# EPB41L4A (Band 4.1-like protein 4A) in Homo sapiens

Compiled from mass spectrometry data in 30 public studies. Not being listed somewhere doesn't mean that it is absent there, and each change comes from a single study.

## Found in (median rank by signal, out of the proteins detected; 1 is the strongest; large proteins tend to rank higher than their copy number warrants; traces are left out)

* iPSC-derived retinal pigment epithelium: rank 3100 of 7600 (1 study)
* iPSC-derived neurons: rank 3100 of 7500 (2 studies, 940 to 5400)
* 22Rv1 cells: rank 3800 of 7300 (1 study)
* MFM223 and MDA-MB-231 cells: rank 4100 of 6900 (1 study)
* iPSC-derived neuronal cells: rank 4500 of 7600 (1 study)
* induced neurons: rank 4800 of 7800 (2 studies, 3200 to 6500)
* retinal pigment epithelium: rank 4900 of 7100 (1 study)
* renal proximal tubular epithelial cells: rank 5200 of 7500 (1 study)
* renal proximal tubular epithelial cells (Homo sapiens with BK polyomavirus): rank 5200 of 7500 (1 study)
* iPSC-derived dopaminergic neurons: rank 5800 of 8800 (1 study)
* Merkel cell carcinoma xenograft tumor (Homo sapiens with Mus musculus): rank 7100 of 11000 (1 study)

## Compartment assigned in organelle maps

* plasma membrane (UniProt gives cytoplasm and cytoskeleton): iNeurons

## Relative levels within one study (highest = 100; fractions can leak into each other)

* HCC70 cells 100, LCC2 cells 87, SK-BR-3 cells 75, HCC1954 cells 63, down to BT-549 cells 45
* HCC1419 cells 100, T47D cells 55, BT-20 cells 50, CAL-51 cells 42, down to HCC38 cells 31
* SUM185PE cells 100, MDA-MB-453 cells 80, HCC1937 cells 39, MDA-MB-468 cells 36, down to HCC1599 cells 32

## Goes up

* gefitinib-resistant HCC827/GR vs parental HCC827, in human HCC827 lung adenocarcinoma cells: quantified only in GR resistant (n=3)
* induced hepatocytes vs iPSCs, both control, in induced hepatocytes differentiated from human iPSCs in culture vs human induced pluripotent stem cells: quantified only in iHep control (n=5)
* Ngn2-induced neurons (18 days) vs hiPSCs, in human hiPSC-derived Ngn2-induced neurons vs human hiPSCs: 5.3× (n=2)
* day 7 of neuronal induction vs undifferentiated iPSCs, in human iPSC-derived cells carrying doxycycline-inducible NGN2, cultured feeder-free: quantified only in Day 7 neurons (n=3)
* day 14 of neuronal induction vs undifferentiated iPSCs, in human iPSC-derived cells carrying doxycycline-inducible NGN2, cultured feeder-free: quantified only in Day 14 neurons (n=3)
* day 17 of differentiation vs day 0, in human induced pluripotent stem cells differentiated into keratinocytes in culture: quantified only in Day 17 (n=5)
* day 3 of neuronal differentiation vs undifferentiated iPSCs, in human KOLF2.1J iPSCs differentiated into neurons in culture: 4.6× (n=5)
* day 7 of neuronal differentiation vs undifferentiated iPSCs, in human KOLF2.1J iPSCs differentiated into neurons in culture: 11× (n=5)
* day 10 of neuronal differentiation vs undifferentiated iPSCs, in human KOLF2.1J iPSCs differentiated into neurons in culture: 4.8× (n=5)
* day 14 of neuronal differentiation vs undifferentiated iPSCs, in human KOLF2.1J iPSCs differentiated into neurons in culture: 3.3× (n=5); this study has 2 more such comparisons
* day 13 of differentiation vs day 0 iPSCs, in human Ff-I01 iPSCs differentiated into hepatocyte-like cells in 2D culture: 1.8× (n=3)
* ALKAL2 with lorlatinib vs ALKAL2 alone, 24 h, in human NB1 neuroblastoma cells: 1.5× (n=2)
* differentiation for 10 days vs undifferentiated, wild type, in human SH-SY5Y neuroblastoma cells: quantified only in WT differentiated 10 (n=3)

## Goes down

* passage 0 vs day 17 of differentiation, in human induced pluripotent stem cells differentiated into keratinocytes in culture: quantified only in Day 17 (n=5)
* 12 h after enzymatic dissociation vs undissociated monolayer, in human induced pluripotent stem cell-derived retinal pigment epithelium monolayers: 1.5× (n=3)

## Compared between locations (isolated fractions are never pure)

* FOXJ1-positive vs FOXJ1-negative epithelium, in laser-microdissected epithelial cells from human fallopian tube lesions and high-grade serous carcinoma: 1.7× higher (n=25)

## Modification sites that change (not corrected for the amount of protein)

* S302 phosphorylation (Q9HCS5): SCF (30 min) vs untreated, in human skin-derived mast cells cultured from skin: 2.4× lower (n=3)
* S302 phosphorylation (Q9HCS5): SCF (30 min) vs untreated, in human skin-derived mast cells cultured from foreskin tissue: 2.4× lower (n=3)
* S310 and/or S314 phosphorylation (Q9HCS5): 10% serum (10 min) vs untreated, in human ML-1 cells: 2.7× lower (n=4)
* S334 phosphorylation (Q9HCS5): 10% serum (10 min) vs untreated, in human ML-1 cells: 9.4× higher (n=4)
* S389 phosphorylation (Q9HCS5): MRTX1257 (72 h) vs DMSO, in human NCI-H358 lung cancer cells: 1.6× higher (n=4)
* S389 phosphorylation (Q9HCS5): ZNF217 knockout vs wild type, in human RC-K8 lymphoma cell clones: 2.1× higher (n=4)
* S389 phosphorylation (Q9HCS5): SCF (8 min) vs untreated, in human skin-derived mast cells cultured from skin: 2× lower (n=3)
* S389 phosphorylation (Q9HCS5): SCF (30 min) vs untreated, in human skin-derived mast cells cultured from skin: 1.9× lower (n=3)
* S389 phosphorylation (Q9HCS5): SCF (8 min) vs untreated, in human skin-derived mast cells cultured from foreskin tissue: 2× lower (n=3)
* S389 phosphorylation (Q9HCS5): SCF (30 min) vs untreated, in human skin-derived mast cells cultured from foreskin tissue: 1.9× lower (n=3)
* S389 phosphorylation (Q9HCS5): 4 days vs 0 min of differentiation, in human pluripotent stem cells differentiating into cerebral organoids: 1.7× higher (n=4)
* S389 phosphorylation (Q9HCS5): 8 days vs 0 min of differentiation, in human pluripotent stem cells differentiating into cerebral organoids: 4.1× higher (n=4)
* S402 phosphorylation (Q9HCS5): ZNF217 knockout vs wild type, in human RC-K8 lymphoma cell clones: 2.7× higher (n=4)
* S402 phosphorylation (Q9HCS5): 4 days vs 0 min of differentiation, in human pluripotent stem cells differentiating into cerebral organoids: 2.2× higher (n=4)
* S402 phosphorylation (Q9HCS5): 8 days vs 0 min of differentiation, in human pluripotent stem cells differentiating into cerebral organoids: 4.2× higher (n=4)
* S426 phosphorylation (Q9HCS5): 10% serum (10 min) vs untreated, in human BT-474 cells: 1.8× higher (n=4)
* S448 phosphorylation (Q9HCS5): 10% serum (10 min) vs untreated, in human HaCaT cells: 8.4× lower (n=4)
* S464 and/or S468 phosphorylation (Q9HCS5): CT45 siRNA vs control siRNA, untreated, in human 59M ovarian cancer cells: 4.6× lower (n=4)
* S541 phosphorylation (Q9HCS5): LB-100 (4 µM, 12 h) vs untreated, in human SW-480 colorectal adenocarcinoma cells: 2.5× lower (n=4)
* S541 and/or S543 phosphorylation (Q9HCS5): CT45 siRNA vs control siRNA, carboplatin, in human 59M ovarian cancer cells: 3× higher (n=4)
* S543 phosphorylation (Q9HCS5): LB-100 (4 µM, 12 h) vs untreated, in human SW-480 colorectal adenocarcinoma cells: 3.4× lower (n=4)
* Y113 phosphorylation (Q9HCS5): SCF (30 min) vs untreated, in human skin-derived mast cells cultured from skin: 2.8× lower (n=3)
* Y113 phosphorylation (Q9HCS5): SCF (30 min) vs untreated, in human skin-derived mast cells cultured from foreskin tissue: 2.8× lower (n=3)